== Chlorocebus sabaeus NCLN, Nicalin ==

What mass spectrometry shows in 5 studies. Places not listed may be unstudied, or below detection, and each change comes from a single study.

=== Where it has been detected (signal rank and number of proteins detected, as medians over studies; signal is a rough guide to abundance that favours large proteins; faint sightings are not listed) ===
  COS-7 cells	no. 1400 of 7900 (1 study)
  Vero E6 cells (Chlorocebus sabaeus with Severe acute respiratory syndrome coronavirus 2)	no. 1300 of 4300 (4 studies, 760 to 2300)
  Vero E6 cells	no. 2200 of 5100 (2 studies, 1700 to 2700)